## Non-specific lipid-transfer protein (Ahy_B02g061483) in Arachis hypogaea

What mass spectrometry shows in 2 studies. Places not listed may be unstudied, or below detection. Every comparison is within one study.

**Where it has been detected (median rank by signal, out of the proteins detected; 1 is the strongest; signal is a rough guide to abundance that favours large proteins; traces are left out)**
  gynophore — rank 140 of 5700 (1 study)
  seed — rank 1300 of 3100 (1 study)

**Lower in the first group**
  gynophores (pegs) of field-grown peanut cultivar Huayu 25 | underground pegs (5 days in soil) vs aerial pegs | 1.8× (n=3)